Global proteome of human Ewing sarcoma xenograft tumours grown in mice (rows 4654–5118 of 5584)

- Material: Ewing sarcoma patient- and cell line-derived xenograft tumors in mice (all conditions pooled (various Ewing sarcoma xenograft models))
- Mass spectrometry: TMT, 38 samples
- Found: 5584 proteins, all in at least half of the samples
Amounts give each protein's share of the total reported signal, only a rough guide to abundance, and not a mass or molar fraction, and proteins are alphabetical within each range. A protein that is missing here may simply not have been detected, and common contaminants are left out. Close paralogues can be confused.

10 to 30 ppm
symbol	protein
ABCB8	Mitochondrial potassium channel ATP-binding subunit
ACP6	Lysophosphatidic acid phosphatase type 6
ADGRG2	Adhesion G-protein coupled receptor G2
AFM	Afamin
AGA	N(4)-(beta-N-acetylglucosaminyl)-L-asparaginase
AGAP3	Arf-GAP with GTPase, ANK repeat and PH domain-containing protein 3
AGPAT4	1-acyl-sn-glycerol-3-phosphate acyltransferase delta
AGPAT5	1-acyl-sn-glycerol-3-phosphate acyltransferase epsilon
AHCYL2	Adenosylhomocysteinase 3
AKAP7	A-kinase anchor protein 7 isoform gamma
ALDH1L1	Cytosolic 10-formyltetrahydrofolate dehydrogenase
ALG9	Alpha-1,2-mannosyltransferase ALG9
ALPL	Alkaline phosphatase, tissue-nonspecific isozyme
ALS2	Alsin
ANKMY2	Ankyrin repeat and MYND domain-containing protein 2
ANKRD11	Ankyrin repeat domain-containing protein 11
ANKRD13A	Ankyrin repeat domain-containing protein 13A
ANKRD54	Ankyrin repeat domain-containing protein 54
AP1S2	AP-1 complex subunit sigma-2
APP	Amyloid-beta precursor protein
ARAP1	Arf-GAP with Rho-GAP domain, ANK repeat and PH domain-containing protein 1
ARL15	ADP-ribosylation factor-like protein 15
ARMC9	LisH domain-containing protein ARMC9
ARRB2	Beta-arrestin-2
ASB9	Ankyrin repeat and SOCS box protein 9
ATG2B	Autophagy-related protein 2 homolog B
ATR	Serine/threonine-protein kinase ATR
BAG1	BAG family molecular chaperone regulator 1
BCKDK	Branched-chain alpha-ketoacid dehydrogenase kinase
BCL10	B-cell lymphoma/leukemia 10
BMI1	Polycomb complex protein BMI-1
BNIP2	BCL2/adenovirus E1B 19 kDa protein-interacting protein 2
BOLA3	BolA-like protein 3
BORCS5	BLOC-1-related complex subunit 5
BPGM	Bisphosphoglycerate mutase
BRAF	Serine/threonine-protein kinase B-raf
BRI3BP	BRI3-binding protein
BRPF1	Peregrin
C11orf98	Uncharacterized protein C11orf98
C1D	Nuclear nucleic acid-binding protein C1D
C2CD5	C2 domain-containing protein 5
CAPN7	Calpain-7
CASC3	Protein CASC3
CBX2	Chromobox protein homolog 2
CCDC134	Coiled-coil domain-containing protein 134
CCNH	Cyclin-H
CD9	CD9 antigen
CD99L2	CD99 antigen-like protein 2
CDC34	Ubiquitin-conjugating enzyme E2 R1
CDK12	Cyclin-dependent kinase 12
CDK16	Cyclin-dependent kinase 16
CDK17	Cyclin-dependent kinase 17
CDYL	Chromodomain Y-like protein
CENPC	Centromere protein C
CENPU	Centromere protein U
CEP112	Centrosomal protein of 112 kDa
CEP78	Centrosomal protein of 78 kDa
CEP85	Centrosomal protein of 85 kDa
CHAT	Choline O-acetyltransferase
CHN2	Beta-chimaerin
CIAO2A	Cytosolic iron-sulfur assembly component 2A
CIAO3	Cytosolic iron-sulfur assembly component 3
CLYBL	Citramalyl-CoA lyase, mitochondrial
COCH	Cochlin
COLEC12	Collectin-12
COX15	Heme A synthase COX15
CPNE4	Copine-4
CROCC	Rootletin
CTH	Cystathionine gamma-lyase
CTSZ	Cathepsin Z
CTTNBP2NL	CTTNBP2 N-terminal-like protein
CXorf38	Uncharacterized protein CXorf38
CYFIP2	Cytoplasmic FMR1-interacting protein 2
DAG1	Dystroglycan 1
DCX	Neuronal migration protein doublecortin
DDB2	DNA damage-binding protein 2
DDX28	Probable ATP-dependent RNA helicase DDX28
DECR2	Peroxisomal 2,4-dienoyl-CoA reductase [(3E)-enoyl-CoA-producing]
DENND10	DENN domain-containing protein 10
DGKA	Diacylglycerol kinase alpha
DHRS11	Dehydrogenase/reductase SDR family member 11
DHX34	Probable ATP-dependent RNA helicase DHX34
DHX35	Probable ATP-dependent RNA helicase DHX35
DKK2	Dickkopf-related protein 2
DMAC2	Distal membrane-arm assembly complex protein 2
DMXL2	DmX-like protein 2
DNAJB2	DnaJ homolog subfamily B member 2
DNAJC1	DnaJ homolog subfamily C member 1
DNAJC16	DnaJ homolog subfamily C member 16
DNAJC5	DnaJ homolog subfamily C member 5
DOP1B	Protein DOP1B
DPH1	2-(3-amino-3-carboxypropyl)histidine synthase subunit 1
DST	Dystonin
DTNA	Dystrobrevin alpha
DUS1L	tRNA-dihydrouridine(16/17) synthase [NAD(P)(+)]-like
DUSP12	Dual specificity protein phosphatase 12
E2F3	Transcription factor E2F3
EAPP	E2F-associated phosphoprotein
ECD	Protein ecdysoneless homolog
ECE1	Endothelin-converting enzyme 1
EFR3A	Protein EFR3 homolog A
EGFL7	Epidermal growth factor-like protein 7
EGFR	Epidermal growth factor receptor
EHBP1L1	EH domain-binding protein 1-like protein 1
EHD3	EH domain-containing protein 3
EIF1AD	Probable RNA-binding protein EIF1AD
EIF4EBP2	Eukaryotic translation initiation factor 4E-binding protein 2
EMC6	ER membrane protein complex subunit 6
EML1	Echinoderm microtubule-associated protein-like 1
EPB41L1	Band 4.1-like protein 1
EPHB3	Ephrin type-B receptor 3
EPS8	Epidermal growth factor receptor kinase substrate 8
ETNK1	Ethanolamine kinase 1
ETV6	Transcription factor ETV6
EXOC6	Exocyst complex component 6
EXTL2	Exostosin-like 2
FAM200C	Protein FAM200C
FBXL6	F-box/LRR-repeat protein 6
FBXO30	F-box only protein 30
FER	Tyrosine-protein kinase Fer
FERMT1	Fermitin family homolog 1
FOXK2	Forkhead box protein K2
FRZB	Secreted frizzled-related protein 3
FSTL1	Follistatin-related protein 1
FTSJ1	tRNA (cytidine(32)/guanosine(34)-2'-O)-methyltransferase
FYTTD1	UAP56-interacting factor
GAB1	GRB2-associated-binding protein 1
GALNT1	Polypeptide N-acetylgalactosaminyltransferase 1
GBE1	1,4-alpha-glucan-branching enzyme
GCHFR	GTP cyclohydrolase 1 feedback regulatory protein
GDPD1	Lysophospholipase D GDPD1
GEMIN6	Gem-associated protein 6
GFRA2	GDNF family receptor alpha-2
GOLGA1	Golgin subfamily A member 1
GOLGA7	Golgin subfamily A member 7
GPALPP1	GPALPP motifs-containing protein 1
GPATCH8	G patch domain-containing protein 8
GPN1	GPN-loop GTPase 1
GPRASP2	G-protein coupled receptor-associated sorting protein 2
GPT2	Alanine aminotransferase 2
GSK3A	Glycogen synthase kinase-3 alpha
HBG1	Hemoglobin subunit gamma-1
HDAC4	Histone deacetylase 4
HERC1	Probable E3 ubiquitin-protein ligase HERC1
HIRA	Protein HIRA
HIRIP3	HIRA-interacting protein 3
HMG20B	SWI/SNF-related matrix-associated actin-dependent regulator of chromatin subfamily E member 1-related
HOXB8	Homeobox protein Hox-B8
HPDL	4-hydroxyphenylpyruvate dioxygenase-like protein
HPS6	BLOC-2 complex member HPS6
HS2ST1	Heparan sulfate 2-O-sulfotransferase 1
HTATIP2	Protein HTATIP2
IFT81	Intraflagellar transport protein 81 homolog
INPP4A	Inositol polyphosphate-4-phosphatase type I A
INPP5D	Phosphatidylinositol 3,4,5-trisphosphate 5-phosphatase 1
INTS15	Integrator complex subunit 15
INTS8	Integrator complex subunit 8
IRAK1	Interleukin-1 receptor-associated kinase 1
ISCA2	Iron-sulfur cluster assembly 2 homolog, mitochondrial
ISCU	Iron-sulfur cluster assembly enzyme ISCU
ITGB3BP	Centromere protein R
ITGB4	Integrin beta-4
ITM2C	Integral membrane protein 2C
ITPR2	Inositol 1,4,5-trisphosphate-gated calcium channel ITPR2
JCAD	Junctional cadherin 5-associated protein
KBTBD4	Kelch repeat and BTB domain-containing protein 4
KDM1B	Lysine-specific histone demethylase 2
KDM4A	Lysine-specific demethylase 4A
KIF3B	Kinesin-like protein KIF3B
KIN	DNA/RNA-binding protein KIN17
KMT2A	Histone-lysine N-methyltransferase 2A
KRAS	GTPase KRas
L3MBTL2	Lethal(3)malignant brain tumor-like protein 2
LENG8	Leukocyte receptor cluster member 8
LIN28B	Protein lin-28 homolog B
LIN7C	Protein lin-7 homolog C
LRRC1	Leucine-rich repeat-containing protein 1
LTO1	Protein LTO1 homolog
LYRM4	LYR motif-containing protein 4
MAGEB2	Melanoma-associated antigen B2
MAP3K2	Mitogen-activated protein kinase kinase kinase 2
MAP7D3	MAP7 domain-containing protein 3
MAPK7	Mitogen-activated protein kinase 7
MBD1	Methyl-CpG-binding domain protein 1
MBD2	Methyl-CpG-binding domain protein 2
MBP	Myelin basic protein
ME3	NADP-dependent malic enzyme, mitochondrial
MED16	Mediator of RNA polymerase II transcription subunit 16
MED22	Mediator of RNA polymerase II transcription subunit 22
METTL14	N(6)-adenosine-methyltransferase non-catalytic subunit METTL14
METTL26	Methyltransferase-like 26
MFSD10	Major facilitator superfamily domain-containing protein 10
MLLT1	Protein ENL
MLST8	Target of rapamycin complex subunit LST8
MMS22L	Protein MMS22-like
MMTAG2	Multiple myeloma tumor-associated protein 2
MOB3A	MOB kinase activator 3A
MRPL34	Large ribosomal subunit protein bL34m
MRPL35	Large ribosomal subunit protein bL35m
MRPL51	Large ribosomal subunit protein mL51
MRPL52	Large ribosomal subunit protein mL52
MRPL54	Large ribosomal subunit protein mL54
MTG1	Mitochondrial ribosome-associated GTPase 1
MTMR1	Phosphatidylinositol-3-phosphate phosphatase MTMR1
MTMR12	Myotubularin-related protein 12
MTMR2	Phosphatidylinositol-3,5-bisphosphate 3-phosphatase MTMR2
MTO1	5-taurinomethyluridine-[tRNA] synthase subunit MTO1, mitochondrial
MUC5B	Mucin-5B
MYLK	Myosin light chain kinase, smooth muscle
MYSM1	Deubiquitinase MYSM1
N4BP2	NEDD4-binding protein 2
NAF1	H/ACA ribonucleoprotein complex non-core subunit NAF1
NANP	N-acylneuraminate-9-phosphatase
NCBP2AS2	Protein NCBP2AS2
NCEH1	Neutral cholesterol ester hydrolase 1
NCKIPSD	NCK-interacting protein with SH3 domain
NDUFA11	NADH dehydrogenase [ubiquinone] 1 alpha subcomplex subunit 11
NEDD4L	E3 ubiquitin-protein ligase NEDD4-like
NEO1	Neogenin
NEXN	Nexilin
NFIX	Nuclear factor 1 X-type
NFKB1	Nuclear factor NF-kappa-B p105 subunit
NID2	Nidogen-2
NLRX1	NLR family member X1
NME7	Nucleoside diphosphate kinase homolog 7
NOA1	Nitric oxide-associated protein 1
NOTCH2	Neurogenic locus notch homolog protein 2
NSUN6	tRNA (cytosine(72)-C(5))-methyltransferase NSUN6
NUDT12	NAD-capped RNA hydrolase NUDT12
NUDT15	Nucleotide triphosphate diphosphatase NUDT15
NUF2	Kinetochore protein Nuf2
NUMBL	Numb-like protein
NUP42	Nucleoporin NUP42
NVL	Nuclear valosin-containing protein-like
OAS2	2'-5'-oligoadenylate synthase 2
OFD1	Centriole and centriolar satellite protein OFD1
OGDHL	2-oxoglutarate dehydrogenase-like, mitochondrial
OSBPL1A	Oxysterol-binding protein-related protein 1
PAAF1	Proteasomal ATPase-associated factor 1
PANK2	Pantothenate kinase 2, mitochondrial
PANX1	Pannexin-1
PAPSS2	Bifunctional 3'-phosphoadenosine 5'-phosphosulfate synthase 2
PARG	Poly(ADP-ribose) glycohydrolase
PARP4	Protein mono-ADP-ribosyltransferase PARP4
PCBP3	Poly(rC)-binding protein 3
PCIF1	mRNA (2'-O-methyladenosine-N(6)-)-methyltransferase
PDRG1	p53 and DNA damage-regulated protein 1
PECR	Peroxisomal trans-2-enoyl-CoA reductase
PGS1	CDP-diacylglycerol--glycerol-3-phosphate 3-phosphatidyltransferase, mitochondrial
PHC1	Polyhomeotic-like protein 1
PHKG2	Phosphorylase b kinase gamma catalytic chain, liver/testis isoform
PIAS1	E3 SUMO-protein ligase PIAS1
PIGU	GPI-anchor transamidase component PIGU
PIP4P1	Type 1 phosphatidylinositol 4,5-bisphosphate 4-phosphatase
PKD1	Polycystin-1
PKP4	Plakophilin-4
PLEKHA1	Pleckstrin homology domain-containing family A member 1
POGLUT2	Protein O-glucosyltransferase 2
POLR1D	DNA-directed RNA polymerases I and III subunit RPAC2
POLR2I	DNA-directed RNA polymerase II subunit RPB9
POLR2K	DNA-directed RNA polymerases I, II, and III subunit RPABC4
POLR3F	DNA-directed RNA polymerase III subunit RPC6
POLR3H	DNA-directed RNA polymerase III subunit RPC8
POP7	Ribonuclease P protein subunit p20
POTEJ	POTE ankyrin domain family member J
PPIL2	RING-type E3 ubiquitin-protein ligase PPIL2
PRKAB2	5'-AMP-activated protein kinase subunit beta-2
PRKAR1B	cAMP-dependent protein kinase type I-beta regulatory subunit
PRKRIP1	PRKR-interacting protein 1
PRTFDC1	Phosphoribosyltransferase domain-containing protein 1
PRXL2B	Prostamide/prostaglandin F synthase
PSMB8	Proteasome subunit beta type-8
PSMB9	Proteasome subunit beta type-9
PTEN	Phosphatidylinositol 3,4,5-trisphosphate 3-phosphatase and dual-specificity protein phosphatase PTEN
PTN	Pleiotrophin
PUDP	Pseudouridine-5'-phosphatase
PUM2	Pumilio homolog 2
RAB27B	Ras-related protein Rab-27B
RAB28	Ras-related protein Rab-28
RAB32	Ras-related protein Rab-32
RAB3IL1	Guanine nucleotide exchange factor for Rab-3A
RAB6D	Ras-related protein Rab-6D
RABGAP1L	Rab GTPase-activating protein 1-like
RABGEF1	Rab5 GDP/GTP exchange factor
RAC2	Ras-related C3 botulinum toxin substrate 2
RAD1	Cell cycle checkpoint protein RAD1
RAP1GAP	Rap1 GTPase-activating protein 1
RAP2B	Ras-related protein Rap-2b
RAPGEF6	Rap guanine nucleotide exchange factor 6
RBFA	Putative ribosome-binding factor A, mitochondrial
RBM11	Splicing regulator RBM11
RBMX2	RNA-binding motif protein, X-linked 2
RCC1L	RCC1-like G exchanging factor-like protein
RDH10	Retinol dehydrogenase 10
RGPD4	RanBP2-like and GRIP domain-containing protein 4
RING1	E3 ubiquitin-protein ligase RING1
RMC1	Regulator of MON1-CCZ1 complex
RNF126	E3 ubiquitin-protein ligase RNF126
RPF1	Ribosome production factor 1
RPP38	Ribonuclease P protein subunit p38
RSRC2	Arginine/serine-rich coiled-coil protein 2
RXRA	Retinoic acid receptor RXR-alpha
S100A16	Protein S100-A16
SAMD1	Sterile alpha motif domain-containing protein 1
SAMD9	Sterile alpha motif domain-containing protein 9
SAP130	Histone deacetylase complex subunit SAP130
SAT2	Thialysine N-epsilon-acetyltransferase
SCAMP4	Secretory carrier-associated membrane protein 4
SCRN2	Secernin-2
SCYL3	Protein-associating with the carboxyl-terminal domain of ezrin
SDCBP	Syntenin-1
SDE2	Splicing regulator SDE2
SELENOT	Thioredoxin reductase-like selenoprotein T
SENP1	Sentrin-specific protease 1
SENP8	Sentrin-specific protease 8
SFXN4	Sideroflexin-4
SGF29	SAGA-associated factor 29
SH3PXD2A	SH3 and PX domain-containing protein 2A
SIPA1	Signal-induced proliferation-associated protein 1
SIRT2	NAD-dependent protein deacetylase sirtuin-2
SIRT3	NAD-dependent protein deacetylase sirtuin-3, mitochondrial
SLAIN2	SLAIN motif-containing protein 2
SLC25A15	Mitochondrial ornithine transporter 1
SLC33A1	Acetyl-coenzyme A transporter 1
SLC37A4	Glucose-6-phosphate exchanger SLC37A4
SLC4A7	Sodium bicarbonate cotransporter 3
SLMAP	Sarcolemmal membrane-associated protein
SLX9	Ribosome biogenesis protein SLX9 homolog
SMAP1	Stromal membrane-associated protein 1
SMARCAL1	SWI/SNF-related matrix-associated actin-dependent regulator of chromatin subfamily A-like protein 1
SMDT1	Essential MCU regulator, mitochondrial
SMG5	Nonsense-mediated mRNA decay factor SMG5
SMG7	Nonsense-mediated mRNA decay factor SMG7
SMPDL3B	Acid sphingomyelinase-like phosphodiesterase 3b
SNX15	Sorting nexin-15
SNX30	Sorting nexin-30
SOX2	Transcription factor SOX-2
SP100	Nuclear autoantigen Sp-100
SPG11	Spatacsin
SQLE	Squalene monooxygenase
SRBD1	S1 RNA-binding domain-containing protein 1
SS18	Protein SSXT
STEEP1	STING ER exit protein
STK25	Serine/threonine-protein kinase 25
STRN4	Striatin-4
STX8	Syntaxin-8
SUPT3H	Transcription initiation protein SPT3 homolog
SUPT4H1	Transcription elongation factor SPT4
SUPT7L	STAGA complex 65 subunit gamma
SYNRG	Synergin gamma
SZT2	KICSTOR complex protein SZT2
TACC3	Transforming acidic coiled-coil-containing protein 3
TAF6L	TAF6-like RNA polymerase II p300/CBP-associated factor-associated factor 65 kDa subunit 6L
TAF9	Transcription initiation factor TFIID subunit 9
TAMM41	Phosphatidate cytidylyltransferase, mitochondrial
TAOK3	Serine/threonine-protein kinase TAO3
TAPBP	Tapasin
TAX1BP3	Tax1-binding protein 3
TBC1D10A	TBC1 domain family member 10A
TBC1D23	TBC1 domain family member 23
TCF12	Transcription factor 12
TCF3	Transcription factor E2-alpha
TCP11L1	T-complex protein 11-like protein 1
THBS4	Thrombospondin-4
TIMM17A	Mitochondrial import inner membrane translocase subunit Tim17-A
TLE5	TLE family member 5
TNNT3	Troponin T, fast skeletal muscle
TOPBP1	DNA topoisomerase 2-binding protein 1
TP53BP2	Apoptosis-stimulating of p53 protein 2
TPBG	Trophoblast glycoprotein
TRAPPC1	Trafficking protein particle complex subunit 1
TRAPPC13	Trafficking protein particle complex subunit 13
TRAPPC6B	Trafficking protein particle complex subunit 6B
TRIM27	Zinc finger protein RFP
TRIM32	E3 ubiquitin-protein ligase TRIM32
TRIM65	E3 ubiquitin-protein ligase TRIM65
TRPT1	tRNA 2'-phosphotransferase 1
TSC2	Tuberin
TSC22D4	TSC22 domain family protein 4
TSPAN14	Tetraspanin-14
TTC9C	Tetratricopeptide repeat protein 9C
TTK	Dual specificity protein kinase TTK
TUBGCP4	Gamma-tubulin complex component 4
UBE2F	NEDD8-conjugating enzyme UBE2F
UBE2L6	Ubiquitin/ISG15-conjugating enzyme E2 L6
UBE2Q1	Ubiquitin-conjugating enzyme E2 Q1
USP28	Ubiquitin carboxyl-terminal hydrolase 28
VPS8	Vacuolar protein sorting-associated protein 8 homolog
WASHC3	WASH complex subunit 3
WBP4	WW domain-binding protein 4
WDR35	WD repeat-containing protein 35
WDR37	WD repeat-containing protein 37
WDR55	WD repeat-containing protein 55
WDR6	tRNA (34-2'-O)-methyltransferase regulator WDR6
WDR81	WD repeat-containing protein 81
WLS	Protein wntless homolog
YPEL5	Protein yippee-like 5
YRDC	Threonylcarbamoyl-AMP synthase
ZC2HC1A	Zinc finger C2HC domain-containing protein 1A
ZDHHC17	Palmitoyltransferase ZDHHC17
ZFYVE19	Abscission/NoCut checkpoint regulator
ZMYM1	Zinc finger MYM-type protein 1
ZNF384	Zinc finger protein 384
ZNF574	Zinc finger protein 574
ZNF687	Zinc finger protein 687
ZNF830	Zinc finger protein 830
ZNHIT6	Box C/D snoRNA protein 1
ZSWIM8	Zinc finger SWIM domain-containing protein 8
ZYG11B	Protein zyg-11 homolog B

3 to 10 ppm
gene	protein
APAF1	Apoptotic protease-activating factor 1
APOBEC3C	DNA dC->dU-editing enzyme APOBEC-3C
CCDC91	Coiled-coil domain-containing protein 91
CDK5RAP2	CDK5 regulatory subunit-associated protein 2
CLK1	Dual specificity protein kinase CLK1
CLMN	Calmin
DAB2	Disabled homolog 2
DPH6	Diphthine--ammonia ligase
ERCC1	DNA excision repair protein ERCC-1
FAM234A	Protein FAM234A
FBLN5	Fibulin-5
FBXO21	F-box only protein 21
GMPPA	Mannose-1-phosphate guanylyltransferase regulatory subunit alpha
GON4L	GON-4-like protein
GPATCH1	G patch domain-containing protein 1
GPATCH11	G patch domain-containing protein 11
HSPB8	Heat shock protein beta-8
KANK1	KN motif and ankyrin repeat domain-containing protein 1
KBTBD2	Kelch repeat and BTB domain-containing protein 2
KCTD5	BTB/POZ domain-containing protein KCTD5
LIMD1	LIM domain-containing protein 1
LYRM2	LYR motif-containing protein 2
LYRM7	Complex III assembly factor LYRM7
MEX3B	RNA-binding protein MEX3B
MICAL1	[F-actin]-monooxygenase MICAL1
MRPS24	Small ribosomal subunit protein uS3m
NAV1	Neuron navigator 1
NCOA2	Nuclear receptor coactivator 2
NFATC2IP	NFATC2-interacting protein
NPEPL1	Probable aminopeptidase NPEPL1
NSMAF	Protein FAN
NT5C3B	7-methylguanosine phosphate-specific 5'-nucleotidase
NT5DC3	5'-nucleotidase domain-containing protein 3
PCDHGC3	Protocadherin gamma-C3
PDZD11	PDZ domain-containing protein 11
PIP5K1C	Phosphatidylinositol 4-phosphate 5-kinase type-1 gamma
PNISR	Arginine/serine-rich protein PNISR
POLR2F	DNA-directed RNA polymerases I, II, and III subunit RPABC2
PPP1R3D	Protein phosphatase 1 regulatory subunit 3D
PPTC7	Protein phosphatase PTC7 homolog
PTPRA	Receptor-type tyrosine-protein phosphatase alpha
RAB24	Ras-related protein Rab-24
REL	Proto-oncogene c-Rel
SFRP2	Secreted frizzled-related protein 2
SINHCAF	SIN3-HDAC complex-associated factor
SLC1A3	Excitatory amino acid transporter 1
SLC30A1	Proton-coupled zinc antiporter SLC30A1
SLC35F2	Solute carrier family 35 member F2
SMARCD3	SWI/SNF-related matrix-associated actin-dependent regulator of chromatin subfamily D member 3
SP3	Transcription factor Sp3
TAF12	Transcription initiation factor TFIID subunit 12
TOM1L2	TOM1-like protein 2
TTC17	Tetratricopeptide repeat protein 17
UXS1	UDP-glucuronic acid decarboxylase 1
ZFYVE16	Zinc finger FYVE domain-containing protein 16
ZNF618	Zinc finger protein 618